Title: Jak3 (Tyrosine-protein kinase JAK3), Mus musculus

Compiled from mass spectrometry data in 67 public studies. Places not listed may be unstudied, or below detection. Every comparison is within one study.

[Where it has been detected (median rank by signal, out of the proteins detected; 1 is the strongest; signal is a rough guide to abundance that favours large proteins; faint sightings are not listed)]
  Th17 cells; #1200 of 6000 (1 study)
  fetal liver HSPCs; #960 of 3800 (1 study)
  lymph node T cells; #1800 of 7000 (1 study)
  activated CD4+ T cells; #1500 of 4600 (2 studies, 1300 to 1700)
  γδT17 cells; #1900 of 6100 (1 study)
  naive CD4+ T cells; #1700 of 4200 (2 studies, 1500 to 1900)
  blood progenitor cells; #2500 of 8300 (1 study)
  cytotoxic T cells; #2300 of 6600 (5 studies, 1400 to 3100)
  Th2 cells; #2400 of 7200 (2 studies, 2100 to 2700)
  CD8+ T cells; #2400 of 6700 (11 studies, middle half 1900 to 3000)
  microglia; #2300 of 6000 (3 studies, 1400 to 5000)
  pluripotent stem cells; #2500 of 7000 (1 study)
  B cells; #2900 of 6800 (2 studies, 1700 to 4000)
  T-cell blasts; #2300 of 4100 (1 study)
  Hoxb8 progenitor cells; #2600 of 4800 (1 study)
  CD4+ T cells; #3100 of 6600 (6 studies, 1900 to 4800)
  AML cells; #3000 of 5600 (1 study)
  embryonic stem cells; #3200 of 6100 (3 studies, 750 to 4100)
  glomeruli; #4100 of 9700 (1 study)
  T cells; #3200 of 5700 (2 studies, 2500 to 3900)
  bone marrow-derived macrophages; #4200 of 8000 (2 studies, 4000 to 4400)
  spinal cord macrophages; #4300 of 8400 (1 study)
  activated splenocytes; #3400 of 5000 (1 study)
  spleen; #4500 of 8300 (3 studies, 1700 to 5000)
  activated B cells; #4400 of 7800 (2 studies)
  IMG microglial cells; #4500 of 7700 (2 studies, 3600 to 5300)
  embryonic fibroblasts; #4700 of 8300 (2 studies, 4200 to 5300)
  gonadal white adipocytes; #5100 of 7600 (1 study)
  lung; #6300 of 9700 (1 study)
  subcutaneous adipose tissue; #5900 of 8700 (1 study)

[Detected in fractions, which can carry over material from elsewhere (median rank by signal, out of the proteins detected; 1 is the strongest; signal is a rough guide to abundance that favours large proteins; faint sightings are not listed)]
  T-cell blasts, T-cell immunological synaptosomes; #600 of 3300 (1 study)
  brain microvessels, microvascular fragments; #1100 of 9100 (1 study)

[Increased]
  flow-sorted bone marrow neutrophils of adult mice | Candida albicans infection (5 days) vs PBS injection | quantified only in C. albicans infected (n=3)
  decellularized extracellular matrix of colon from mice | DSS colitis day 10 vs healthy | 2.1× (n=5)
  EpCAM+ colonic epithelial cells sorted from distal colon of C57BL/6 mice | wild-type C. rodentium-attached cells (6 dpi) vs uninfected | 2.7× (n=3)
  EpCAM+ colonic epithelial cells sorted from distal colon of C57BL/6 mice | CRM12 C. rodentium-attached cells (6 dpi) vs uninfected | 2.5× (n=3)
  in vitro-expanded IL-17-producing γδ T cells from mouse lymph nodes | IL-1β and IL-23 (psoriatic) vs IL-7 alone (homeostatic) | 1.6× (n=12)

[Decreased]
  primary B cells from mouse lymph nodes | activated vs naive | 2.7× (n=3)
  CD19+ B cells sorted from lymph nodes of adult C57BL/6 mice | LPS and IL-4 (24 h) vs naive | 2.7× (n=3)
  B cells purified from lymph nodes of adult C57BL/6 mice | anti-CD40 + IL-4 (40 h) vs naive | 1.5× (n=3)
  in vitro activated cytotoxic T lymphocytes from mouse, maintained in IL-2 | Usp30 knockout vs wild type, IL-2 maintained | 1.9× (n=4)
  in vitro activated cytotoxic T lymphocytes from mouse, maintained in IL-2 | Usp30 knockout vs wild type, both restimulated with anti-CD3 for 4.5 h | 1.7× (n=4)
  in vitro activated cytotoxic T lymphocytes from mouse, maintained in IL-2 | Usp30 knockout vs wild type, both restimulated with anti-CD3 for 4.5 h plus cycloheximide | 1.6× (n=4)
  in vitro activated cytotoxic T lymphocytes from mouse, maintained in IL-2 | cycloheximide vs none, during 4.5 h anti-CD3 restimulation, wild type | 1.6× (n=4)
  in vitro activated cytotoxic T lymphocytes from mouse, maintained in IL-2 | cycloheximide vs none, during 4.5 h anti-CD3 restimulation, Usp30 knockout | 1.6× (n=4)
  mouse embryonic stem cells (E14TG2a) differentiated towards epiblast-like cells | 48 h of epiblast-like cell induction vs untreated | quantified only in 0 min (n=4)
  mouse E14Tg2a embryonic stem cells | serum/LIF steady state vs 2iL ground state | quantified only in 2iL ground state (n=3)
  mouse E14Tg2a embryonic stem cells | epiblast-like stem cells (72 h) vs 2iL ground state | quantified only in 2iL ground state (n=3)
  mouse E14Tg2a embryonic stem cells | 2iL to serum/LIF for 1 day vs 2iL | quantified only in 2iL ground state (n=3)
  mouse E14Tg2a embryonic stem cells | 2iL to serum/LIF for 3 days vs 2iL | quantified only in 2iL ground state (n=3); this study has 2 more such comparisons
  kidney of C57BL/6J mice | 4 weeks vs 1 week of age | 1.7× (n=10)
  in vitro polarised CD4+ T cells from spleen and lymph nodes of mice | HDAC1 knockout vs wild type, under classical Th2 polarisation | 1.8× (n=4)

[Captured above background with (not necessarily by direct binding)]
  Strep-Tactin pull-downs from long-term expanded primary CD4+ T cells of C57BL/6 mice | CD6-Strep-tag pull-down vs untagged wild-type control, both unstimulated | quantified only in CD6 unstimulated (n=5)

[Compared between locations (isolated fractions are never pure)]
  Mus musculus T-cell blasts | TIS vs parental cell lysate | 15× higher (n=3)
  Mus musculus T-cell blasts | exosomes vs parental cell lysate | 4.7× higher (n=3)
  Mus musculus T-cell blasts | TIS vs parental cell lysate | 4.5× higher (n=3)
  Mus musculus T-cell blasts | exosomes vs parental cell lysate | 3.8× higher (n=3)

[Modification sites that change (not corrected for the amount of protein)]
  S17 phosphorylation (Q62137): mouse Ba/F3 pro-B cells expressing JAK2 | JAK2 V617F vs wild-type JAK2, both untreated | 1.9× higher (n=4)